FUS (FUS RNA binding protein) in Sus scrofa

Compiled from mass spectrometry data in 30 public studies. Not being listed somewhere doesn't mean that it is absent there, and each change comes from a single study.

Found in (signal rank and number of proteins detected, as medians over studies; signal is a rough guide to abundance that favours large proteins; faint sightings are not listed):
lung: rank 300 of 4200 (2 studies, 250 to 350)
IPEC-J2 cells: rank 300 of 2000 (1 study)
duodenum: rank 410 of 3500 (1 study)
IPEC-J2 cells (Sus scrofa with Salmonella enterica): rank 330 of 2100 (1 study)
airway leukocytes: rank 370 of 2400 (1 study)
ileum: rank 430 of 3300 (1 study)
pancreatic ductal organoids: rank 790 of 8300 (1 study)
proximal colon: rank 550 of 3500 (1 study)
lung lower lobe: rank 550 of 3200 (1 study)
skeletal muscle: rank 290 of 780 (1 study)
lung upper lobe: rank 580 of 2900 (1 study)
lung: rank 790 of 4600 (1 study)
distal colon: rank 690 of 3200 (1 study)
left atrium: rank 970 of 5200 (1 study)
granulosa cells: rank 830 of 3700 (2 studies, 280 to 1400)
pancreas: rank 1200 of 6500 (2 studies, 1000 to 1300)
liver: rank 1100 of 5600 (1 study)
heart left ventricle: rank 720 of 2400 (2 studies, 530 to 900)
cecum: rank 890 of 3500 (1 study)
breast: rank 700 of 2200 (1 study)
cerebral cortex: rank 1000 of 4600 (1 study)
stomach fundus: rank 750 of 2400 (1 study)
peripheral blood mononuclear cells: rank 830 of 2800 (1 study)
anterior pituitary cells: rank 1300 of 6400 (1 study)
right atrium: rank 1300 of 5200 (1 study)
pituitary gland: rank 1400 of 6400 (1 study)
right ventricle: rank 1300 of 5000 (1 study)
glomerulus: rank 670 of 1400 (1 study)
jejunum: rank 1100 of 3500 (1 study)
left ventricle: rank 1400 of 5000 (1 study)
caudate nucleus: rank 1500 of 5100 (1 study)
endometrium: rank 1700 of 5100 (1 study)
skeletal muscle: rank 1300 of 3000 (1 study)
heart: rank 1300 of 2400 (1 study)
fermented sausage (Sus scrofa with Lactococcus lactis): rank 1300 of 1900 (1 study)
stomach pylorus: rank 1600 of 3000 (1 study)
kidney: rank 1900 of 3300 (1 study)
longissimus dorsi muscle: rank 2400 of 5100 (1 study)

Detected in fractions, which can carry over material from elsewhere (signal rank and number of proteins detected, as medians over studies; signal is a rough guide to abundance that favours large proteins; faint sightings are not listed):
small intestine, decellularized extracellular matrix: rank 63 of 220 (1 study)
heart, extracellular matrix: rank 100 of 530 (1 study)
breast, decellularized extracellular matrix: rank 180 of 1300 (1 study)

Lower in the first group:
6 months vs 0 months old, large-body Lijiang pigs [longissimus dorsi muscle of large-body Lijiang pigs]: 3.9× (n=3)
6 months vs 0 months old, small-body Lijiang pigs [longissimus dorsi muscle of small-body Lijiang pigs]: 2.3× (n=3)